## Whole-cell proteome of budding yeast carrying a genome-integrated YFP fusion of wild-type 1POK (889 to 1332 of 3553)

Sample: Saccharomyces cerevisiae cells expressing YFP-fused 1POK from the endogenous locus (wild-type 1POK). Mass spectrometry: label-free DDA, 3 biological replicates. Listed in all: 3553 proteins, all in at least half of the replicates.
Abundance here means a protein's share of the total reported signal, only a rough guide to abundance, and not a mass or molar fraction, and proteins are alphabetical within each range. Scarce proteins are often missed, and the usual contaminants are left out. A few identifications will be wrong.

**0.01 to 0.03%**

| symbol | description |
| --- | --- |
| 81_2vyc-wt |  |
| ACH1 | Acetyl-CoA hydrolase |
| ACP1 | Acyl carrier protein, mitochondrial |
| ADE4 | Amidophosphoribosyltransferase |
| AIM17 | Probable oxidoreductase AIM17 |
| AIM2 | Protein AIM2 |
| AIM21 | Altered inheritance of mitochondria protein 21 |
| AIM41 | Altered inheritance of mitochondria protein 41, mitochondrial |
| AIM45 | Probable electron transfer flavoprotein subunit alpha, mitochondrial |
| AIM6 | Altered inheritance of mitochondria protein 6 |
| AKL1 | Serine/threonine-protein kinase AKL1 |
| ALB1 | Ribosome biogenesis protein ALB1 |
| ALT2 | Inactive alanine aminotransferase |
| ANP1 | Mannan polymerase II complex ANP1 subunit |
| APD1 | Actin patches distal protein 1 |
| APL2 | AP-1 complex subunit beta-1 |
| ARC18 | Actin-related protein 2/3 complex subunit 3 |
| ARC35 | Actin-related protein 2/3 complex subunit 2 |
| ARO9 | Aromatic amino acid aminotransferase 2 |
| ARP4 | Actin-related protein 4 |
| ARP5 | Actin-related protein 5 |
| ARP7 | Actin-related protein 7 |
| ARP9 | Actin-like protein ARP9 |
| ASF1 | Histone chaperone ASF1 |
| ASP1 | L-asparaginase 1 |
| ATP16 | ATP synthase subunit delta, mitochondrial |
| ATX1 | Copper chaperone ATX1 |
| AYR1 | NADPH-dependent 1-acyldihydroxyacetone phosphate reductase |
| BAT2 | Branched-chain-amino-acid aminotransferase, cytosolic |
| BCP1 | Protein BCP1 |
| BLM10 | Proteasome activator BLM10 |
| BMS1 | Ribosome biogenesis protein BMS1 |
| BNA5 | Kynureninase |
| BNI5 | Bud neck protein 5 |
| BOS1 | Protein transport protein BOS1 |
| BRR2 | Pre-mRNA-splicing helicase BRR2 |
| BUD21 | U3 small nucleolar RNA-associated protein 16 |
| BZZ1 | Protein BZZ1 |
| CAP2 | F-actin-capping protein subunit beta |
| CBF1 | Centromere-binding protein 1 |
| CBF5 | H/ACA ribonucleoprotein complex subunit CBF5 |
| CDC10 | Cell division control protein 10 |
| CDC11 | Cell division control protein 11 |
| CDC21 | Thymidylate synthase |
| CDC24 | Cell division control protein 24 |
| CDC73 | Cell division control protein 73 |
| CGI121 | EKC/KEOPS complex subunit CGI121 |
| CHD1 | Chromo domain-containing protein 1 |
| CHS5 | Chitin biosynthesis protein CHS5 |
| CHZ1 | Histone H2A.Z-specific chaperone CHZ1 |
| CIR2 | Probable electron transfer flavoprotein-ubiquinone oxidoreductase, mitochondrial |
| CIS3 | Cell wall mannoprotein CIS3 |
| CMK1 | Calcium/calmodulin-dependent protein kinase I |
| CMK2 | Calcium/calmodulin-dependent protein kinase II |
| CMP2 | Serine/threonine-protein phosphatase 2B catalytic subunit A2 |
| CMS1 | Protein CMS1 |
| CNA1 | Serine/threonine-protein phosphatase 2B catalytic subunit A1 |
| CNB1 | Calcineurin subunit B |
| COG3 | Conserved oligomeric Golgi complex subunit 3 |
| COG6 | Conserved oligomeric Golgi complex subunit 6 |
| COG7 | Conserved oligomeric Golgi complex subunit 7 |
| COQ6 | Ubiquinone biosynthesis monooxygenase COQ6, mitochondrial |
| COX5A | Cytochrome c oxidase subunit 5A, mitochondrial |
| COX5B | Cytochrome c oxidase subunit 5B, mitochondrial |
| CRH1 | Congo red hypersensitive protein 1 |
| CTR9 | RNA polymerase-associated protein CTR9 |
| CUE1 | Coupling of ubiquitin conjugation to ER degradation protein 1 |
| CWP1 | Cell wall protein CWP1 |
| DBP10 | ATP-dependent RNA helicase DBP10 |
| DCS1 | m7GpppX diphosphatase |
| DDI1 | DNA damage-inducible protein 1 |
| DDR48 | Stress protein DDR48 |
| DID2 | Vacuolar protein-sorting-associated protein 46 |
| DID4 | DOA4-independent degradation protein 4 |
| DJP1 | DnaJ-like protein 1 |
| DLD1 | D-lactate dehydrogenase [cytochrome] 1, mitochondrial |
| DLD2 | D-2-hydroxyglutarate--pyruvate transhydrogenase DLD2 |
| DOA1 | Protein DOA1 |
| DOP1 | Protein DOP1 |
| DPB4 | DNA polymerase epsilon subunit D |
| DPH5 | Diphthine methyl ester synthase |
| DPL1 | Sphingosine-1-phosphate lyase |
| DRE2 | Fe-S cluster assembly protein DRE2 |
| DRS1 | ATP-dependent RNA helicase DRS1 |
| DSL1 | Protein transport protein DSL1 |
| DST1 | Transcription elongation factor S-II |
| DUG2 | Probable di- and tripeptidase DUG2 |
| DUS3 | tRNA-dihydrouridine(47) synthase [NAD(P)(+)] |
| EBP2 | rRNA-processing protein EBP2 |
| ECM1 | Shuttling pre-60S factor ECM1 |
| ECM16 | Probable ATP-dependent RNA helicase DHR1 |
| EFM1 | Protein-lysine N-methyltransferase EFM1 |
| ELP3 | Elongator complex protein 3 |
| EMC1 | ER membrane protein complex subunit 1 |
| EMC2 | ER membrane protein complex subunit 2 |
| EMC5 | ER membrane protein complex subunit 5 |
| EMG1 | Ribosomal RNA small subunit methyltransferase NEP1 |
| EMP47 | Protein EMP47 |
| ENP2 | Ribosome biogenesis protein ENP2 |
| ENT2 | Epsin-2 |
| EPS1 | ER-retained PMA1-suppressing protein 1 |
| ERB1 | Ribosome biogenesis protein ERB1 |
| ERG11 | Lanosterol 14-alpha demethylase CYP51 |
| ERG12 | Mevalonate kinase |
| ERG5 | C-22 sterol desaturase ERG5 |
| ERP1 | Protein ERP1 |
| ESC1 | Silent chromatin protein ESC1 |
| ESF1 | Pre-rRNA-processing protein ESF1 |
| FIS1 | Mitochondrial fission 1 protein |
| FMP41 | Oxaloacetate tautomerase FMP41, mitochondrial |
| FMP52 | Protein FMP52, mitochondrial |
| FRA1 | Putative Xaa-Pro aminopeptidase FRA1 |
| FUN30 | ATP-dependent helicase FUN30 |
| GAS1 | 1,3-beta-glucanosyltransferase GAS1 |
| GAS5 | 1,3-beta-glucanosyltransferase GAS5 |
| GCD1 | Translation initiation factor eIF2B subunit gamma |
| GEA1 | ARF guanine-nucleotide exchange factor 1 |
| GET1 | Golgi to ER traffic protein 1 |
| GIM3 | Prefoldin subunit 4 |
| GIM5 | Prefoldin subunit 5 |
| GIN4 | Serine/threonine-protein kinase GIN4 |
| GIP3 | GLC7-interacting protein 3 |
| GIS2 | Zinc finger protein GIS2 |
| GLC3 | 1,4-alpha-glucan-branching enzyme |
| GLC8 | Protein GLC8 |
| GLR1 | Glutathione reductase |
| GOR1 | Glyoxylate reductase 1 |
| GPI17 | GPI transamidase component GPI17 |
| GRE2 | NADPH-dependent methylglyoxal reductase GRE2 |
| GRH1 | GRASP65 homolog protein 1 |
| GSY2 | Glycogen [starch] synthase isoform 2 |
| GUT2 | Glycerol-3-phosphate dehydrogenase, mitochondrial |
| GYP5 | GTPase-activating protein GYP5 |
| HEM1 | 5-aminolevulinate synthase, mitochondrial |
| HEM2 | Delta-aminolevulinic acid dehydratase |
| HEM3 | Porphobilinogen deaminase |
| HFD1 | Fatty aldehyde dehydrogenase HFD1 |
| HMT1 | Protein arginine N-methyltransferase 1 |
| HOC1 | Putative glycosyltransferase HOC1 |
| HPT1 | Hypoxanthine-guanine phosphoribosyltransferase |
| HSE1 | Class E vacuolar protein-sorting machinery protein HSE1 |
| HSP31 | Glutathione-independent glyoxalase HSP31 |
| IFA38 | Very-long-chain 3-oxoacyl-CoA reductase |
| IMD4 | Inosine-5'-monophosphate dehydrogenase 4 |
| INH1 | F(1)-ATPase inhibitor IF(1), mitochondrial |
| INP53 | Polyphosphatidylinositol phosphatase INP53 |
| ISD11 | Protein ISD11 |
| ISW1 | ISWI chromatin-remodeling complex ATPase ISW1 |
| KAP122 | Importin beta-like protein KAP122 |
| KRE2 | Glycolipid 2-alpha-mannosyltransferase |
| KRE5 | Killer toxin-resistance protein 5 |
| KTR4 | Probable mannosyltransferase KTR4 |
| LCP5 | U3 small nucleolar ribonucleoprotein protein LCP5 |
| LOC1 | 60S ribosomal subunit assembly/export protein LOC1 |
| LSB5 | LAS seventeen-binding protein 5 |
| LSM12 | Protein LSM12 |
| LSM6 | LSM complex subunit LSM6 |
| LTV1 | Protein LTV1 |
| LYS1 | Saccharopine dehydrogenase [NAD(+), L-lysine-forming] |
| MAD1 | Spindle assembly checkpoint component MAD1 |
| MAK21 | Ribosome biogenesis protein MAK21 |
| MAK5 | ATP-dependent RNA helicase MAK5 |
| MAM33 | Mitochondrial acidic protein MAM33 |
| MAP1 | Methionine aminopeptidase 1 |
| MCK1 | Protein kinase MCK1 |
| MCM2 | DNA replication licensing factor MCM2 |
| MCM5 | Minichromosome maintenance protein 5 |
| MCM6 | DNA replication licensing factor MCM6 |
| MCM7 | DNA replication licensing factor MCM7 |
| MCY1 | Putative mitochondrial cysteine synthase |
| MDH2 | Malate dehydrogenase, cytoplasmic |
| MDJ1 | DnaJ homolog 1, mitochondrial |
| MDM20 | N-terminal acetyltransferase B complex subunit MDM20 |
| MET12 | Methylenetetrahydrofolate reductase 1 |
| MET18 | DNA repair/transcription protein MET18/MMS19 |
| MEU1 | S-methyl-5'-thioadenosine phosphorylase |
| MEX67 | mRNA export factor MEX67 |
| MGM1 | Dynamin-like GTPase MGM1, mitochondrial |
| MIA40 | Mitochondrial intermembrane space import and assembly protein 40 |
| MIC26 | MICOS subunit MIC26 |
| MIC60 | MICOS complex subunit MIC60 |
| MKT1 | Post-transcriptional regulator MKT1 |
| MLC2 | Myosin light chain 2 |
| MLP2 | Protein MLP2 |
| MMS2 | Ubiquitin-conjugating enzyme variant MMS2 |
| MNN5 | Alpha-1,2-mannosyltransferase MNN5 |
| MNN9 | Mannan polymerase complexes subunit MNN9 |
| MOT1 | TATA-binding protein-associated factor MOT1 |
| MPD1 | Protein disulfide-isomerase MPD1 |
| MPD2 | Protein disulfide isomerase MPD2 |
| MRH1 | Protein MRH1 |
| MRN1 | RNA-binding protein MRN1 |
| MRP51 | Small ribosomal subunit protein bS1m |
| MRPL19 | Large ribosomal subunit protein uL11m |
| MRPL3 | Large ribosomal subunit protein mL44 |
| MRS6 | Rab proteins geranylgeranyltransferase component A |
| MSC6 | Meiotic sister-chromatid recombination protein 6, mitochondrial |
| MSH5 | MutS protein homolog 5 |
| MSH6 | DNA mismatch repair protein MSH6 |
| MSS116 | ATP-dependent RNA helicase MSS116, mitochondrial |
| MTR4 | ATP-dependent RNA helicase DOB1 |
| MVP1 | Sorting nexin MVP1 |
| MXR1 | Peptide methionine sulfoxide reductase |
| MYO1 | Myosin-1 |
| MYO5 | Myosin-5 |
| NAB6 | RNA-binding protein NAB6 |
| NAS6 | Probable 26S proteasome regulatory subunit p28 |
| NAT5 | N-alpha-acetyltransferase NAT5 |
| NDI1 | Rotenone-insensitive NADH-ubiquinone oxidoreductase, mitochondrial |
| NFS1 | Cysteine desulfurase, mitochondrial |
| NHP6A | Non-histone chromosomal protein 6A |
| NMA111 | Pro-apoptotic serine protease NMA111 |
| NMT1 | Glycylpeptide N-tetradecanoyltransferase |
| NNT1 | Protein N-terminal and lysine N-methyltransferase EFM7 |
| NOG1 | Nucleolar GTP-binding protein 1 |
| NOP10 | H/ACA ribonucleoprotein complex subunit NOP10 |
| NOP12 | Nucleolar protein 12 |
| NOP13 | Nucleolar protein 13 |
| NOP14 | Nucleolar complex protein 14 |
| NOP16 | Nucleolar protein 16 |
| NOP4 | Nucleolar protein 4 |
| NOP9 | Nucleolar protein 9 |
| NOT3 | General negative regulator of transcription subunit 3 |
| NPA3 | GPN-loop GTPase 1 |
| NRD1 | Protein NRD1 |
| NSA1 | Ribosome biogenesis protein NSA1 |
| NUP170 | Nucleoporin NUP170 |
| NUP188 | Nucleoporin NUP188 |
| NUP57 | Nucleoporin NUP57 |
| NUP84 | Nucleoporin NUP84 |
| NUP85 | Nucleoporin NUP85 |
| OAC1 | Mitochondrial oxaloacetate transport protein |
| ODC2 | Mitochondrial 2-oxodicarboxylate carrier 2 |
| PAF1 | RNA polymerase II-associated protein 1 |
| PAL1 | Protein PAL1 |
| PAM16 | Mitochondrial import inner membrane translocase subunit TIM16 |
| PAN3 | PAN2-PAN3 deadenylation complex subunit PAN3 |
| PAN6 | Pantoate--beta-alanine ligase |
| PAR32 | Protein PAR32 |
| PBP1 | PAB1-binding protein 1 |
| PBP4 | Protein PBP4 |
| PCC1 | EKC/KEOPS complex subunit PCC1 |
| PCM1 | Phosphoacetylglucosamine mutase |
| PCS60 | Oxalate--CoA ligase |
| PDR16 | Phosphatidylinositol transfer protein PDR16 |
| PDR17 | Phosphatidylinositol transfer protein PDR17 |
| PDS5 | Sister chromatid cohesion protein PDS5 |
| PDX3 | Pyridoxamine 5'-phosphate oxidase |
| PEX14 | Peroxisomal membrane protein PEX14 |
| PHO13 | 4-nitrophenylphosphatase |
| PHO86 | Inorganic phosphate transporter PHO86 |
| PIN3 | [PSI+] inducibility protein 3 |
| PMT1 | Dolichyl-phosphate-mannose--protein mannosyltransferase 1 |
| POL12 | DNA polymerase alpha subunit B |
| POL2 | DNA polymerase epsilon catalytic subunit A |
| POL5 | rDNA transcriptional regulator POL5 |
| PRE4 | Proteasome subunit beta type-7 |
| PRE6 | Proteasome subunit alpha type-4 |
| PRM15 | Phosphoribomutase |
| PRS3 | Ribose-phosphate pyrophosphokinase 3 |
| PRS4 | Ribose-phosphate pyrophosphokinase 4 |
| PSG1 | PMA1 stabilization in the Golgi protein 1 |
| PTC3 | Protein phosphatase 2C homolog 3 |
| PTC5 | [Pyruvate dehydrogenase [acetyl-transferring]]-phosphatase 1, mitochondrial |
| PTC7 | Protein phosphatase 2C homolog 7, mitochondrial |
| PTH2 | Peptidyl-tRNA hydrolase 2 |
| PUB1 | Nuclear and cytoplasmic polyadenylated RNA-binding protein PUB1 |
| PUF4 | Pumilio homology domain family member 4 |
| PUP1 | Proteasome subunit beta type-2 |
| PUS1 | tRNA pseudouridine synthase 1 |
| PUS4 | tRNA pseudouridine synthase 4 |
| PYC2 | Pyruvate carboxylase 2 |
| RBG2 | Ribosome-interacting GTPase 2 |
| RCK2 | Serine/threonine-protein kinase RCK2 |
| REB1 | DNA-binding protein REB1 |
| REG1 | Resistance to glucose repression protein 1 |
| REP2 | Partitioning protein REP2 |
| RFC1 | Replication factor C subunit 1 |
| RFS1 | Protein RFS1 |
| RGD1 | RHO GTPase-activating protein RGD1 |
| RHO1 | GTP-binding protein RHO1 |
| RHO3 | GTP-binding protein RHO3 |
| RIB1 | GTP cyclohydrolase-2 |
| RIO2 | Serine/threonine-protein kinase RIO2 |
| RIP1 | Cytochrome b-c1 complex subunit Rieske, mitochondrial |
| RKM1 | Ribosomal lysine N-methyltransferase 1 |
| RKR1 | E3 ubiquitin-protein ligase listerin |
| RMT2 | Protein arginine N-methyltransferase 2 |
| RNQ1 | [PIN+] prion protein RNQ1 |
| ROK1 | ATP-dependent RNA helicase ROK1 |
| RPA12 | DNA-directed RNA polymerase I subunit RPA12 |
| RPA34 | DNA-directed RNA polymerase I subunit RPA34 |
| RPA43 | DNA-directed RNA polymerase I subunit RPA43 |
| RPB3 | DNA-directed RNA polymerase II subunit RPB3 |
| RPB4 | DNA-directed RNA polymerase II subunit RPB4 |
| RPB8 | DNA-directed RNA polymerases I, II, and III subunit RPABC3 |
| RPC17 | DNA-directed RNA polymerase III subunit RPC9 |
| RPC37 | DNA-directed RNA polymerase III subunit RPC5 |
| RPC53 | DNA-directed RNA polymerase III subunit RPC4 |
| RPC82 | DNA-directed RNA polymerase III subunit RPC3 |
| RPD3 | Histone deacetylase RPD3 |
| RPL31A | Large ribosomal subunit protein eL31A |
| RPL6B | Large ribosomal subunit protein eL6B |
| RPL7B | Large ribosomal subunit protein uL30B |
| RPN10 | 26S proteasome regulatory subunit RPN10 |
| RPN13 | 26S proteasome regulatory subunit RPN13 |
| RPN3 | 26S proteasome regulatory subunit RPN3 |
| RPN6 | 26S proteasome regulatory subunit RPN6 |
| RPO31 | DNA-directed RNA polymerase III subunit RPC1 |
| RPS26A | Small ribosomal subunit protein eS26A |
| RPS9B | Small ribosomal subunit protein uS4B |
| RRB1 | Ribosome assembly protein RRB1 |
| RRP1 | Ribosomal RNA-processing protein 1 |
| RRP15 | Ribosomal RNA-processing protein 15 |
| RSA3 | Ribosome assembly protein 3 |
| RSC4 | Chromatin structure-remodeling complex subunit RSC4 |
| RSC6 | Chromatin structure-remodeling complex protein RSC6 |
| RSC9 | Chromatin structure-remodeling complex subunit RSC9 |
| RSM23 | Small ribosomal subunit protein mS29 |
| RSM7 | Small ribosomal subunit protein uS7m |
| RTF1 | RNA polymerase-associated protein RTF1 |
| RTS1 | Serine/threonine-protein phosphatase 2A 56 kDa regulatory subunit delta isoform |
| RTT102 | Regulator of Ty1 transposition protein 102 |
| RTT103 | Regulator of Ty1 transposition protein 103 |
| RUD3 | GRIP domain-containing protein RUD3 |
| RUP1 | UBA domain-containing protein RUP1 |
| SAP190 | SIT4-associating protein SAP190 |
| SCD6 | Protein SCD6 |
| SCJ1 | DnaJ-related protein SCJ1 |
| SDH1 | Succinate dehydrogenase [ubiquinone] flavoprotein subunit, mitochondrial |
| SDO1 | Ribosome maturation protein SDO1 |
| SEC1 | Protein transport protein SEC1 |
| SEC15 | Exocyst complex component SEC15 |
| SEC3 | Exocyst complex component SEC3 |
| SEC4 | Ras-related protein SEC4 |
| SEC65 | Signal recognition particle subunit SEC65 |
| SEC66 | Translocation protein SEC66 |
| SEC72 | Translocation protein SEC72 |
| SEC9 | Protein transport protein SEC9 |
| SEG1 | Eisosome protein SEG1 |
| SER2 | Phosphoserine phosphatase |
| SFB2 | SED5-binding protein 2 |
| SFT1 | Protein transport protein SFT1 |
| SGM1 | Protein SGM1 |
| SHE3 | SWI5-dependent HO expression protein 3 |
| SIL1 | Nucleotide exchange factor SIL1 |
| SIN3 | Transcriptional regulatory protein SIN3 |
| SKI2 | Antiviral helicase SKI2 |
| SKI3 | Superkiller protein 3 |
| SLK19 | Kinetochore protein SLK19 |
| SLX9 | Ribosome biogenesis protein SLX9 |
| SML1 | Ribonucleotide reductase inhibitor protein SML1 |
| SMY2 | Protein SMY2 |
| SNC2 | Synaptobrevin homolog 2 |
| SNF7 | Vacuolar-sorting protein SNF7 |
| SOL2 | 6-phosphogluconolactonase-like protein 2 |
| SPB1 | 27S pre-rRNA (guanosine(2922)-2'-O)-methyltransferase |
| SPC3 | Signal peptidase complex subunit 3 |
| SRB2 | Mediator of RNA polymerase II transcription subunit 20 |
| SRM1 | Guanine nucleotide exchange factor SRM1 |
| SRP101 | Signal recognition particle receptor subunit alpha homolog |
| SRP102 | Signal recognition particle receptor subunit beta |
| SRP72 | Signal recognition particle subunit SRP72 |
| SSB1 | Ribosome-associated molecular chaperone SSB1 |
| SSB2 | Ribosome-associated molecular chaperone SSB2 |
| SSQ1 | Iron-sulfur cluster biogenesis chaperone, mitochondrial |
| STH1 | Nuclear protein STH1/NPS1 |
| STU2 | Protein STU2 |
| STV1 | V-type proton ATPase subunit a, Golgi isoform |
| SUB1 | RNA polymerase II transcriptional coactivator SUB1 |
| SUM1 | Suppressor of mar1-1 protein |
| SVF1 | Ceramide-binding protein SVF1 |
| SVL3 | Styryl dye vacuolar localization protein 3 |
| SWH1 | Oxysterol-binding protein homolog 1 |
| TAF5 | SAGA complex/transcription factor TFIID complex subunit TAF5 |
| TCB1 | Tricalbin-1 |
| TCB2 | Tricalbin-2 |
| TCD2 | tRNA threonylcarbamoyladenosine dehydratase 2 |
| TDA10 | Probable ATP-dependent kinase TDA10 |
| TFA2 | Transcription initiation factor IIE subunit beta |
| TFS1 | Carboxypeptidase Y inhibitor |
| THO2 | THO complex subunit 2 |
| TIF6 | Eukaryotic translation initiation factor 6 |
| TIM13 | Mitochondrial import inner membrane translocase subunit TIM13 |
| TIM23 | Mitochondrial import inner membrane translocase subunit TIM23 |
| TIP20 | Protein transport protein TIP20 |
| TMA64 | Translation machinery-associated protein 64 |
| TOA2 | Transcription initiation factor IIA subunit 2 |
| TOM20 | Mitochondrial import receptor subunit TOM20 |
| TOP2 | DNA topoisomerase 2 |
| TRA1 | SAGA complex/NuA4 acetyltransferase complex subunit TRA1 |
| TRM3 | tRNA (guanosine(18)-2'-O)-methyltransferase |
| TRP4 | Anthranilate phosphoribosyltransferase |
| TRS31 | Trafficking protein particle complex subunit 31 |
| TSR4 | 20S rRNA accumulation protein 4 |
| TUF1 | Elongation factor Tu, mitochondrial |
| TUP1 | General transcriptional corepressor TUP1 |
| TWF1 | Twinfilin-1 |
| UBA2 | Ubiquitin-activating enzyme E1-like |
| UBC4 | Ubiquitin-conjugating enzyme E2 4 |
| UBP1 | Ubiquitin carboxyl-terminal hydrolase 1 |
| UBP3 | Ubiquitin carboxyl-terminal hydrolase 3 |
| UFD1 | Ubiquitin fusion degradation protein 1 |
| URA8 | CTP synthase 2 |
| URB2 | Nucleolar pre-ribosomal-associated protein 2 |
| UTP14 | U3 small nucleolar RNA-associated protein 14 |
| UTP15 | U3 small nucleolar RNA-associated protein 15 |
| VAC14 | Vacuole morphology and inheritance protein 14 |
| VID27 | Vacuolar import and degradation protein 27 |
| VMA7 | V-type proton ATPase subunit F |
| VPS24 | Vacuolar protein-sorting-associated protein 24 |
| VPS53 | Vacuolar protein sorting-associated protein 53 |
| VPS74 | Vacuolar protein sorting-associated protein 74 |
| XPT1 | Xanthine phosphoribosyltransferase 1 |
| YAP1 | AP-1-like transcription factor YAP1 |
| YBR085C-A | Uncharacterized protein YBR085C-A |
| YBT1 | ATP-dependent bile acid permease |
| YCF1 | Metal resistance protein YCF1 |
| YCK2 | Casein kinase I homolog 2 |
| YER134C | Putative magnesium-dependent phosphatase YER134C |
| YGK1 | 5'-deoxynucleotidase YGK1 |
| YGL039W | Putative uncharacterized oxidoreductase YGL039W |
| YGR054W | Eukaryotic translation initiation factor 2A |
| YGR210C | Uncharacterized GTP-binding protein YGR210C |
| YIL002W-A | Uncharacterized protein YIL002W-A |
| YKR070W | Mitochondrial hydrolase YKR070W |
| YLH47 | LETM1 domain-containing protein YLH47, mitochondrial |
| YLR287C | Uncharacterized protein YLR287C |
| YLR361C-A | Uncharacterized protein YLR361C-A |
| YME2 | Mitochondrial escape protein 2 |
| YML079W | Uncharacterized protein YML079W |
| YMR074C | Uncharacterized protein YMR074C |
| YMR090W | UPF0659 protein YMR090W |
| YMR124W | Uncharacterized protein YMR124W |
| YMR178W | Uncharacterized protein YMR178W |
| YOL057W | Probable dipeptidyl peptidase 3 |
| YPD1 | Phosphorelay intermediate protein YPD1 |
| YPK1 | Serine/threonine-protein kinase YPK1 |
| YPP1 | Cargo-transport protein YPP1 |
| YPT6 | GTP-binding protein YPT6 |
| YRA2 | RNA annealing protein YRA2 |
| YTA12 | Mitochondrial inner membrane m-AAA protease component YTA12 |
| YTA7 | ATPase histone chaperone YTA7 |
| YTM1 | Ribosome biogenesis protein YTM1 |